**PRX1 (Peroxiredoxin Q, chloroplastic) in Triticum aestivum**

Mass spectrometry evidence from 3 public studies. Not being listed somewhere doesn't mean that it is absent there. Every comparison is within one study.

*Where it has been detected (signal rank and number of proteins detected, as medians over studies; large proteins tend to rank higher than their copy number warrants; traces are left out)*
- leaf | no. 24 of 2100 (2 studies, 24 to 25)

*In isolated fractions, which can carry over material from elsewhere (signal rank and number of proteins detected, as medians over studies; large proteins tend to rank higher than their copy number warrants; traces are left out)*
- leaf, chloroplasts | no. 52 of 550 (1 study)

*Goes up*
- drought (20% PEG-6000, 8 days) vs control [leaves of hydroponically grown wheat seedlings (cultivar Leningradskaya 6)]: 1.4× (n=3)